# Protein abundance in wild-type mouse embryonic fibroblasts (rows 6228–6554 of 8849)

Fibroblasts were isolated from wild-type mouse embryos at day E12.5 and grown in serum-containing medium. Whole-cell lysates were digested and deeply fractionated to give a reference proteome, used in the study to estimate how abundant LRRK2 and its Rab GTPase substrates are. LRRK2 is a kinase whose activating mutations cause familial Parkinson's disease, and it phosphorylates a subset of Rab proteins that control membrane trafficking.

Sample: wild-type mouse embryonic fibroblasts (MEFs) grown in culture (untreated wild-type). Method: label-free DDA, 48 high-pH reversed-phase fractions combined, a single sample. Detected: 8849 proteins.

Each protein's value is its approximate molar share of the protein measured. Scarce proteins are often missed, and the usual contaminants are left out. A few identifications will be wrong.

rank	gene name	protein id	name	amount (ppm)
6228	Uros	P51163	Uroporphyrinogen-III synthase	3.6
6229	Phf2	Q9WTU0	Lysine-specific demethylase PHF2	3.6
6230	Armcx1	Q9CX83	Armadillo repeat-containing X-linked protein 1	3.6
6231	Gli3	Q61602	Transcriptional activator GLI3	3.6
6232	Sh2d1b	O35324	SH2 domain-containing protein 1B	3.5
6233	St3gal4	Q91Y74	CMP-N-acetylneuraminate-beta-galactosamide-alpha-2,3-sialyltransferase 4	3.5
6234	Saysd1	Q8K190	SAYSvFN domain-containing protein 1	3.5
6235	Stxbp5	Q8K400	Syntaxin-binding protein 5	3.5
6236	Mrtfb	P59759	Myocardin-related transcription factor B	3.5
6237	Foxp4	Q9DBY0	Forkhead box protein P4	3.5
6238	Tbc1d4	Q8BYJ6	TBC1 domain family member 4	3.5
6239	Clcn4	Q61418	H(+)/Cl(-) exchange transporter 4	3.5
6240	Lrsam1	Q80ZI6	E3 ubiquitin-protein ligase LRSAM1	3.5
6241	Man2a2	Q8BRK9	Alpha-mannosidase 2x	3.5
6242	Atpsckmt	Q9D1Z3	ATP synthase subunit C lysine N-methyltransferase	3.5
6243	Asb3	Q9WV72	Ankyrin repeat and SOCS box protein 3	3.5
6244	Ociad2	Q9D8W7	OCIA domain-containing protein 2	3.5
6245	Ubr3	Q5U430	E3 ubiquitin-protein ligase UBR3	3.5
6246	Ifih1	Q8R5F7	Interferon-induced helicase C domain-containing protein 1	3.5
6247	Apba1	B2RUJ5	Amyloid-beta A4 precursor protein-binding family A member 1	3.5
6248	Tmem26	Q3UP23	Transmembrane protein 26	3.5
6249	Thnsl1	Q8BH55	Threonine synthase-like 1	3.5
6250	Ormdl1	Q921I0	ORM1-like protein 1	3.5
6251	Mknk1	O08605	MAP kinase-interacting serine/threonine-protein kinase 1	3.5
6252	Atl1	Q8BH66	Atlastin-1	3.5
6253	Mettl26	Q9DCS2	Methyltransferase-like 26	3.5
6254	Il1r1	P13504	Interleukin-1 receptor type 1	3.5
6255	Lhpp	Q9D7I5	Phospholysine phosphohistidine inorganic pyrophosphate phosphatase	3.5
6256	Tma16	Q9CR02	Translation machinery-associated protein 16	3.5
6257	Inpp5b	Q8K337	Type II inositol 1,4,5-trisphosphate 5-phosphatase	3.5
6258	Fastkd2	Q922E6	FAST kinase domain-containing protein 2, mitochondrial	3.5
6259	Mafg	O54790	Transcription factor MafG	3.5
6260	Eif2ak3	Q9Z2B5	Eukaryotic translation initiation factor 2-alpha kinase 3	3.5
6261	Slc30a6	Q8BJM5	Zinc transporter 6	3.5
6262	Cwc27	Q3TKY6	Spliceosome-associated protein CWC27 homolog	3.5
6263	Ireb2	Q811J3	Iron-responsive element-binding protein 2	3.5
6264	Pyroxd1	Q3TMV7	Pyridine nucleotide-disulfide oxidoreductase domain-containing protein 1	3.5
6265	Trak1	Q6PD31	Trafficking kinesin-binding protein 1	3.5
6266	Zc3h4	Q6ZPZ3	Zinc finger CCCH domain-containing protein 4	3.5
6267	Kat8	Q9D1P2	Histone acetyltransferase KAT8	3.5
6268	Def8	Q99J78	Differentially expressed in FDCP 8	3.4
6269	Ciao3	Q7TMW6	Cytosolic iron-sulfur assembly component 3	3.4
6270	Fchsd2	Q3USJ8	F-BAR and double SH3 domains protein 2	3.4
6271	Slc2a8	Q9JIF3	Solute carrier family 2, facilitated glucose transporter member 8	3.4
6272	Stard4	Q99JV5	StAR-related lipid transfer protein 4	3.4
6273	Snx11	Q91WL6	Sorting nexin-11	3.4
6274	Nptx2	O70340	Neuronal pentraxin-2	3.4
6275	Syf2	Q9D198	Pre-mRNA-splicing factor SYF2	3.4
6276	Tcf7l2	Q924A0	Transcription factor 7-like 2	3.4
6277	Tg	O08710	Thyroglobulin	3.4
6278	Syne2	Q6ZWQ0	Nesprin-2	3.4
6279	Nudt12	Q9DCN1	NAD-capped RNA hydrolase NUDT12	3.4
6280	Slc25a21	Q8BZ09	Mitochondrial 2-oxodicarboxylate carrier	3.4
6281	Adam15	O88839	Disintegrin and metalloproteinase domain-containing protein 15	3.4
6282	Aldh1a2	Q62148	Retinal dehydrogenase 2	3.4
6283	Dusp7	Q91Z46	Dual specificity protein phosphatase 7	3.4
6284	Dis3l	Q8C0S1	DIS3-like exonuclease 1	3.4
6285	Rab6b	P61294	Ras-related protein Rab-6B	3.4
6286	Gtf2a2	Q80ZM7	Transcription initiation factor IIA subunit 2	3.4
6287	Tep1	P97499	Telomerase protein component 1	3.4
6288	Zfyve21	Q8VCM3	Zinc finger FYVE domain-containing protein 21	3.4
6289	Rnf34	Q99KR6	E3 ubiquitin-protein ligase RNF34	3.4
6290	Xrcc4	Q924T3	DNA repair protein XRCC4	3.4
6291	Usp46	P62069	Ubiquitin carboxyl-terminal hydrolase 46	3.4
6292	Ggta1	P23336	N-acetyllactosaminide alpha-1,3-galactosyltransferase	3.4
6293	Lrch4	Q921G6	Leucine-rich repeat and calponin homology domain-containing protein 4	3.4
6294	Scap	Q6GQT6	Sterol regulatory element-binding protein cleavage-activating protein	3.4
6295	Stau2	Q8CJ67	Double-stranded RNA-binding protein Staufen homolog 2	3.4
6296	Ift74	Q8BKE9	Intraflagellar transport protein 74 homolog	3.4
6297	Cdc45	Q9Z1X9	Cell division control protein 45 homolog	3.4
6298	Tgs1	Q923W1	Trimethylguanosine synthase	3.4
6299	Bcl2l2	P70345	Bcl-2-like protein 2	3.4
6300	Mdm2	P23804	E3 ubiquitin-protein ligase Mdm2	3.4
6301	Ncapg2	Q6DFV1	Condensin-2 complex subunit G2	3.4
6302	Gbp3	Q61107	Guanylate-binding protein 3	3.4
6303	Rhbdd2	Q8VEK2	Rhomboid domain-containing protein 2	3.4
6304	Rasl11a	Q6IMB1	Ras-like protein family member 11A	3.4
6305	Nectin3	Q9JLB9	Nectin-3	3.3
6306	Amotl2	Q8K371	Angiomotin-like protein 2	3.3
6307	Alkbh3	Q8K1E6	Alpha-ketoglutarate-dependent dioxygenase alkB homolog 3	3.3
6308	Fam210b	Q9D8B6	Protein FAM210B, mitochondrial	3.3
6309	Ube3b	Q9ES34	Ubiquitin-protein ligase E3B	3.3
6310	Skil	Q60665	Ski-like protein	3.3
6311	Mzt2	Q9CQ25	Mitotic-spindle organizing protein 2	3.3
6312	Lrrn4cl	Q3TYX2	LRRN4 C-terminal-like protein	3.3
6313	Slc2a13	Q3UHK1	Proton myo-inositol cotransporter	3.3
6314	Iigp1	Q9QZ85	Interferon-inducible GTPase 1	3.3
6315	Mlx	O08609	Max-like protein X	3.3
6316	Sulf2	Q8CFG0	Extracellular sulfatase Sulf-2	3.3
6317	Terf2	O35144	Telomeric repeat-binding factor 2	3.3
6318	Snx25	Q3ZT31	Sorting nexin-25	3.3
6319	Supt7l	Q9CZV5	STAGA complex 65 subunit gamma	3.3
6320	Cfap298	Q8BL95	Cilia- and flagella-associated protein 298	3.3
6321	Tank	P70347	TRAF family member-associated NF-kappa-B activator	3.3
6322	Rtkn	Q8C6B2	Rhotekin	3.3
6323	Cox18	Q8VC74	Cytochrome c oxidase assembly protein COX18, mitochondrial	3.3
6324	Wdr53	Q9DB94	WD repeat-containing protein 53	3.3
6325	Slc46a1	Q6PEM8	Proton-coupled folate transporter	3.3
6326	Fbxo11	Q7TPD1	F-box only protein 11	3.3
6327	Dph7	Q9CYU6	Diphthine methyltransferase	3.3
6328	Cmip	Q9D486	C-Maf-inducing protein	3.3
6329	Pex1	Q5BL07	Peroxisomal ATPase PEX1	3.3
6330	Spire1	Q52KF3	Protein spire homolog 1	3.3
6331	Tlr2	Q9QUN7	Toll-like receptor 2	3.3
6332	Gramd1a	Q8VEF1	Protein Aster-A	3.3
6333	Cnot6l	Q8VEG6	CCR4-NOT transcription complex subunit 6-like	3.3
6334	Plekhg3	Q4VAC9	Pleckstrin homology domain-containing family G member 3	3.3
6335	Mex3d	Q3UE17	RNA-binding protein MEX3D	3.3
6336	Rsrc1	Q9DBU6	Serine/Arginine-related protein 53	3.3
6337	Nmnat3	Q99JR6	Nicotinamide/nicotinic acid mononucleotide adenylyltransferase 3	3.3
6338	Angpt4	Q9WVH6	Angiopoietin-4	3.3
6339	Pphln1	Q8K2H1	Periphilin-1	3.3
6340	Camsap1	A2AHC3	Calmodulin-regulated spectrin-associated protein 1	3.3
6341	Mettl9	Q9EPL4	Protein-L-histidine N-pros-methyltransferase	3.3
6342	Abl2	Q4JIM5	Tyrosine-protein kinase ABL2	3.3
6343	Chst11	Q9JME2	Carbohydrate sulfotransferase 11	3.3
6344	Neu3	Q9JMH7	Sialidase-3	3.3
6345	Fyb1	O35601	FYN-binding protein 1	3.3
6346	Pde1b	Q01065	Dual specificity calcium/calmodulin-dependent 3',5'-cyclic nucleotide phosphodiesterase 1B	3.3
6347	Trim44	Q9QXA7	Tripartite motif-containing protein 44	3.3
6348	Zcchc17	Q9ESX4	Zinc finger CCHC domain-containing protein 17	3.3
6349	Blzf1	Q8R2X8	Golgin-45	3.3
6350	Ctsh	P49935	Pro-cathepsin H	3.2
6351	Fra10ac1	Q8BP78	Protein FRA10AC1 homolog	3.2
6352	Katnal1	Q8K0T4	Katanin p60 ATPase-containing subunit A-like 1	3.2
6353	Usp3	Q91W36	Ubiquitin carboxyl-terminal hydrolase 3	3.2
6354	Map2k6	P70236	Dual specificity mitogen-activated protein kinase kinase 6	3.2
6355	Magi3	Q9EQJ9	Membrane-associated guanylate kinase, WW and PDZ domain-containing protein 3	3.2
6356	Pgk2	P09041	Phosphoglycerate kinase 2	3.2
6357	Akap9	Q70FJ1	A-kinase anchor protein 9	3.2
6358	Agfg2	Q80WC7	Arf-GAP domain and FG repeat-containing protein 2	3.2
6359	Spg11	Q3UHA3	Spatacsin	3.2
6360	Ndn	P25233	Necdin	3.2
6361	B9d1	Q9R1S0	B9 domain-containing protein 1	3.2
6362	Ell	O08856	RNA polymerase II elongation factor ELL	3.2
6363	Oscp1	Q8BHW2	Protein OSCP1	3.2
6364	Rnf41	Q8BH75	E3 ubiquitin-protein ligase NRDP1	3.2
6365	Rad18	Q9QXK2	E3 ubiquitin-protein ligase RAD18	3.2
6366	Itga9	B8JK39	Integrin alpha-9	3.2
6367	Pex10	B1AUE5	Peroxisome biogenesis factor 10	3.2
6368	Spry2	Q9QXV8	Protein sprouty homolog 2	3.2
6369	Ache	P21836	Acetylcholinesterase	3.2
6370	Rpp38	Q80UU2	Ribonuclease P protein subunit p38	3.2
6371	R3hcc1l	Q8BJM3	Coiled-coil domain-containing protein R3HCC1L	3.2
6372	Parp8	Q3UD82	Protein mono-ADP-ribosyltransferase PARP8	3.2
6373	Dcun1d2	Q8BZJ7	DCN1-like protein 2	3.2
6374	Tubg2	Q8VCK3	Tubulin gamma-2 chain	3.2
6375	Mterf2	Q8BKY8	Transcription termination factor 2, mitochondrial	3.2
6376	R3hdm2	Q80TM6	R3H domain-containing protein 2	3.2
6377	Avl9	Q80U56	Late secretory pathway protein AVL9 homolog	3.2
6378	Tmem9	Q9CR23	Proton-transporting V-type ATPase complex assembly regulator TMEM9	3.2
6379	Mppe1	Q80XL7	Metallophosphoesterase 1	3.2
6380	Tasor	Q69ZR9	Protein TASOR	3.2
6381	Adipor1	Q91VH1	Adiponectin receptor protein 1	3.2
6382	Map3k3	Q61084	Mitogen-activated protein kinase kinase kinase 3	3.2
6383	Galnt13	Q8CF93	Polypeptide N-acetylgalactosaminyltransferase 13	3.2
6384	Cep85	Q8BMK0	Centrosomal protein of 85 kDa	3.2
6385	Selenom	Q8VHC3	Selenoprotein M	3.2
6386	Helz2	E9QAM5	3'-5' exoribonuclease HELZ2	3.2
6387	Pgam2	O70250	Phosphoglycerate mutase 2	3.2
6388	Plekhm1	Q7TSI1	Pleckstrin homology domain-containing family M member 1	3.2
6389	Pir	Q9D711	Pirin	3.1
6390	Foxj3	Q8BUR3	Forkhead box protein J3	3.1
6391	Tmem138	Q9D6G5	Transmembrane protein 138	3.1
6392	Chd2	E9PZM4	Chromodomain-helicase-DNA-binding protein 2	3.1
6393	Marchf6	Q6ZQ89	E3 ubiquitin-protein ligase MARCHF6	3.1
6394	Pnpo	Q91XF0	Pyridoxine-5'-phosphate oxidase	3.1
6395	Hace1	Q3U0D9	E3 ubiquitin-protein ligase HACE1	3.1
6396	Rnaseh2c	Q9CQ18	Ribonuclease H2 subunit C	3.1
6397	Ambra1	A2AH22	Activating molecule in BECN1-regulated autophagy protein 1	3.1
6398	Rab11a	P62492	Ras-related protein Rab-11A	3.1
6399	Jtb	O88824	Protein JTB	3.1
6400	Col9a1	Q05722	Collagen alpha-1(IX) chain	3.1
6401	Hmg20b	Q9Z104	SWI/SNF-related matrix-associated actin-dependent regulator of chromatin subfamily E member 1-related	3.1
6402	Mgme1	Q9CXC3	Mitochondrial genome maintenance exonuclease 1	3.1
6403	Rpusd3	Q14AI6	Mitochondrial mRNA pseudouridine synthase Rpusd3	3.1
6404	Atg4c	Q811C2	Cysteine protease ATG4C	3.1
6405	Q3U6N9	Q3U6N9	UPF0488 protein C8orf33 homolog	3.1
6406	Vps37c	Q8R105	Vacuolar protein sorting-associated protein 37C	3.1
6407	Usp34	Q6ZQ93	Ubiquitin carboxyl-terminal hydrolase 34	3.1
6408	Mettl6	Q8BVH9	tRNA N(3)-cytidine methyltransferase METTL6	3.1
6409	Alas1	Q8VC19	5-aminolevulinate synthase, non-specific, mitochondrial	3.1
6410	Dmac2	Q9D7K5	Distal membrane-arm assembly complex protein 2	3.1
6411	Ttc21b	Q0HA38	Tetratricopeptide repeat protein 21B	3.1
6412	Zeb1	Q64318	Zinc finger E-box-binding homeobox 1	3.1
6413	Gigyf1	Q99MR1	GRB10-interacting GYF protein 1	3.1
6414	Pik3cb	Q8BTI9	Phosphatidylinositol 4,5-bisphosphate 3-kinase catalytic subunit beta isoform	3.1
6415	Pex6	Q99LC9	Peroxisomal ATPase PEX6	3.1
6416	Fam111a	Q9D2L9	Serine protease FAM111A	3.1
6417	Zfp120/Znf431	Q8BZW4	Zinc finger protein 120	3.1
6418	Ccser2	Q3UHI0	Serine-rich coiled-coil domain-containing protein 2	3.1
6419	Klf13	Q9JJZ6	Krueppel-like factor 13	3.1
6420	Pcdhb14	Q6PB90	Protocadherin beta-14	3.1
6421	Arhgef6	Q8K4I3	Rho guanine nucleotide exchange factor 6	3.1
6422	Sugp2	Q8CH09	SURP and G-patch domain-containing protein 2	3.1
6423	Fkrp	Q8CG64	Ribitol 5-phosphate transferase FKRP	3.1
6424	Ggnbp2	Q5SV77	Gametogenetin-binding protein 2	3
6425	Hscb	Q8K3A0	Iron-sulfur cluster co-chaperone protein HscB	3
6426	Scai	Q8C8N2	Protein SCAI	3
6427	Cend1	Q9JKC6	Cell cycle exit and neuronal differentiation protein 1	3
6428	Urm1	Q9D2P4	Ubiquitin-related modifier 1	3
6429	Col15a1	O35206	Collagen alpha-1(XV) chain	3
6430	Rnf138	Q9CQE0	E3 ubiquitin-protein ligase RNF138	3
6431	Ppp1r10	Q80W00	Serine/threonine-protein phosphatase 1 regulatory subunit 10	3
6432	Trpm7	Q923J1	Transient receptor potential cation channel subfamily M member 7	3
6433	Tgfbr1	Q64729	TGF-beta receptor type-1	3
6434	Haghl	Q9DB32	Hydroxyacylglutathione hydrolase-like protein	3
6435	Ift122	Q6NWV3	Intraflagellar transport protein 122 homolog	3
6436	Gmip	Q6PGG2	GEM-interacting protein	3
6437	Trim24	Q64127	Transcription intermediary factor 1-alpha	3
6438	Cyria	Q8BHZ0	CYFIP-related Rac1 interactor A	3
6439	Lipg	Q9WVG5	Endothelial lipase	3
6440	Crlf2	Q8CII9	Cytokine receptor-like factor 2	3
6441	Galt	Q03249	Galactose-1-phosphate uridylyltransferase	3
6442	Actn2	Q9JI91	Alpha-actinin-2	3
6443	Drosha	Q5HZJ0	Ribonuclease 3	3
6444	Large1	Q9Z1M7	Xylosyl- and glucuronyltransferase LARGE1	3
6445	Ankib1	Q6ZPS6	Ankyrin repeat and IBR domain-containing protein 1	3
6446	Mocs1	Q5RKZ7	Molybdenum cofactor biosynthesis protein 1	3
6447	Kat2a	Q9JHD2	Histone acetyltransferase KAT2A	3
6448	Prmt7	Q922X9	Protein arginine N-methyltransferase 7	3
6449	Tmem45a	Q60774	Transmembrane protein 45A	3
6450	Hsd3b7	Q9EQC1	3 beta-hydroxysteroid dehydrogenase type 7	3
6451	Ttk	P35761	Dual specificity protein kinase TTK	3
6452	Q9D7E4	Q9D7E4	UPF0449 protein C19orf25 homolog	3
6453	Pdxp	P60487	Chronophin	3
6454	Srgap3	Q812A2	SLIT-ROBO Rho GTPase-activating protein 3	3
6455	Nt5dc1	Q8C5P5	5'-nucleotidase domain-containing protein 1	3
6456	Angel2	Q8K1C0	Protein angel homolog 2	3
6457	Vgll4	Q80V24	Transcription cofactor vestigial-like protein 4	3
6458	Yju2	Q9D6J3	Splicing factor YJU2	3
6459	Mief1	Q8BGV8	Mitochondrial dynamics protein MID51	3
6460	Pcolce2	Q8R4W6	Procollagen C-endopeptidase enhancer 2	3
6461	Prkd3	Q8K1Y2	Serine/threonine-protein kinase D3	3
6462	Ldb3	Q9JKS4	LIM domain-binding protein 3	3
6463	Cachd1	Q6PDJ1	VWFA and cache domain-containing protein 1	3
6464	Foxred2	Q3USW5	FAD-dependent oxidoreductase domain-containing protein 2	3
6465	Mex3c	Q05A36	RNA-binding E3 ubiquitin-protein ligase MEX3C	3
6466	Epha4	Q03137	Ephrin type-A receptor 4	3
6467	Ap5m1	Q8BJ63	AP-5 complex subunit mu-1	3
6468	Ago3	Q8CJF9	Protein argonaute-3	3
6469	Q91WD4	Q91WD4	UPF0415 protein C7orf25 homolog	3
6470	Trim12a	Q99PQ1	Tripartite motif-containing protein 12A	3
6471	Lrrc14	Q8VC16	Leucine-rich repeat-containing protein 14	2.9
6472	Pdss2	Q33DR3	All trans-polyprenyl-diphosphate synthase PDSS2	2.9
6473	Sp2	Q9D2H6	Transcription factor Sp2	2.9
6474	Nemp1	Q6ZQE4	Nuclear envelope integral membrane protein 1	2.9
6475	Fzd7	Q61090	Frizzled-7	2.9
6476	Ep300	B2RWS6	Histone acetyltransferase p300	2.9
6477	Odf2	A3KGV1	Outer dense fiber protein 2	2.9
6478	Ncor1	Q60974	Nuclear receptor corepressor 1	2.9
6479	Ogfod3	Q9D136	2-oxoglutarate and iron-dependent oxygenase domain-containing protein 3	2.9
6480	Pnpla6	Q3TRM4	Patatin-like phospholipase domain-containing protein 6	2.9
6481	Gas7	Q60780	Growth arrest-specific protein 7	2.9
6482	Dock9	Q8BIK4	Dedicator of cytokinesis protein 9	2.9
6483	Matn3	O35701	Matrilin-3	2.9
6484	Il13ra1	O09030	Interleukin-13 receptor subunit alpha-1	2.9
6485	Nup42	Q8CIC2	Nucleoporin NUP42	2.9
6486	Btbd1	P58544	BTB/POZ domain-containing protein 1	2.9
6487	Slc16a2	O70324	Monocarboxylate transporter 8	2.9
6488	Rfx1	P48377	MHC class II regulatory factor RFX1	2.9
6489	Itpk1	Q8BYN3	Inositol-tetrakisphosphate 1-kinase	2.9
6490	Insr	P15208	Insulin receptor	2.9
6491	Tmem63b	Q3TWI9	Mechanosensitive cation channel TMEM63B	2.9
6492	Srebf2	Q3U1N2	Sterol regulatory element-binding protein 2	2.9
6493	Arsg	Q3TYD4	Arylsulfatase G	2.9
6494	Bmal1	Q9WTL8	Basic helix-loop-helix ARNT-like protein 1	2.9
6495	Knstrn	Q9D9Z1	Small kinetochore-associated protein	2.9
6496	Eya4	Q9Z191	Protein phosphatase EYA4	2.9
6497	Ift81	O35594	Intraflagellar transport protein 81 homolog	2.9
6498	Cpm	Q80V42	Carboxypeptidase M	2.9
6499	Gprasp3	Q6PB60	G protein-coupled receptor associated sorting protein 3	2.9
6500	Pnpla7	A2AJ88	Patatin-like phospholipase domain-containing protein 7	2.9
6501	Nfx1	B1AY10	Transcriptional repressor NF-X1	2.9
6502	Elf2	Q9JHC9	ETS-related transcription factor Elf-2	2.9
6503	Otub2	Q9CQX0	Ubiquitin thioesterase OTUB2	2.9
6504	Hip1r	Q9JKY5	Huntingtin-interacting protein 1-related protein	2.9
6505	Ccn4	O54775	CCN family member 4	2.9
6506	Fgd1	P52734	FYVE, RhoGEF and PH domain-containing protein 1	2.9
6507	Tango6	Q8C3S2	Transport and Golgi organization protein 6 homolog	2.8
6508	Pdlim3	O70209	PDZ and LIM domain protein 3	2.8
6509	Pik3r2	O08908	Phosphatidylinositol 3-kinase regulatory subunit beta	2.8
6510	Nsmce3	Q9CPR8	Non-structural maintenance of chromosomes element 3 homolog	2.8
6511	Ablim1	Q8K4G5	Actin-binding LIM protein 1	2.8
6512	Trappc10	Q3TLI0	Trafficking protein particle complex subunit 10	2.8
6513	Rnd1	Q8BLR7	Rho-related GTP-binding protein Rho6	2.8
6514	Kifc3	O35231	Kinesin-like protein KIFC3	2.8
6515	Maneal	Q6P1J0	Glycoprotein endo-alpha-1,2-mannosidase-like protein	2.8
6516	Parp2	O88554	Poly [ADP-ribose] polymerase 2	2.8
6517	Mon1a	Q6PDG8	Vacuolar fusion protein MON1 homolog A	2.8
6518	Lysmd2	Q9D7V2	LysM and putative peptidoglycan-binding domain-containing protein 2	2.8
6519	Pam	P97467	Peptidyl-glycine alpha-amidating monooxygenase	2.8
6520	Bin3	Q9JI08	Bridging integrator 3	2.8
6521	Calhm5	Q8R100	Calcium homeostasis modulator protein 5	2.8
6522	Agrn	A2ASQ1	Agrin	2.8
6523	Ska3	Q8C263	SKA complex subunit 3	2.8
6524	Tnfaip1	O70479	BTB/POZ domain-containing adapter for CUL3-mediated RhoA degradation protein 2	2.8
6525	Sufu	Q9Z0P7	Suppressor of fused homolog	2.8
6526	Mark1	Q8VHJ5	Serine/threonine-protein kinase MARK1	2.8
6527	Cep97	Q9CZ62	Centrosomal protein of 97 kDa	2.8
6528	Trim65	Q8BFW4	E3 ubiquitin-protein ligase TRIM65	2.8
6529	Rwdd2b	Q99M03	RWD domain-containing protein 2B	2.8
6530	Macir	Q8VEB3	Macrophage immunometabolism regulator	2.8
6531	Iap	P03975	IgE-binding protein	2.8
6532	Pla2g6	P97819	85/88 kDa calcium-independent phospholipase A2	2.8
6533	Rab3ip	Q68EF0	Rab-3A-interacting protein	2.8
6534	Krt18	P05784	Keratin, type I cytoskeletal 18	2.8
6535	Dock6	Q8VDR9	Dedicator of cytokinesis protein 6	2.8
6536	Wdr19	Q3UGF1	WD repeat-containing protein 19	2.8
6537	Stk16	O88697	Serine/threonine-protein kinase 16	2.8
6538	Gch1	Q05915	GTP cyclohydrolase 1	2.8
6539	Mtfp1	Q9CRB8	Mitochondrial fission process protein 1	2.8
6540	Traf7	Q922B6	E3 ubiquitin-protein ligase TRAF7	2.8
6541	Eaf1	Q9D4C5	ELL-associated factor 1	2.8
6542	Helz	Q6DFV5	Probable helicase with zinc finger domain	2.8
6543	Cbx2	P30658	Chromobox protein homolog 2	2.8
6544	Arhgap39	P59281	Rho GTPase-activating protein 39	2.8
6545	Fbxo45	Q8K3B1	F-box/SPRY domain-containing protein 1	2.8
6546	Cyth2	P63034	Cytohesin-2	2.8
6547	Casp9	Q8C3Q9	Caspase-9	2.8
6548	Ifit2	Q64112	Interferon-induced protein with tetratricopeptide repeats 2	2.8
6549	Fam118a	Q91YN1	Protein FAM118A	2.8
6550	Myo9a	Q8C170	Unconventional myosin-IXa	2.8
6551	Nmrk1	Q91W63	Nicotinamide riboside kinase 1	2.8
6552	Mcam	Q8R2Y2	Cell surface glycoprotein MUC18	2.8
6553	Trps1	Q925H1	Zinc finger transcription factor Trps1	2.8
6554	Dock11	A2AF47	Dedicator of cytokinesis protein 11	2.8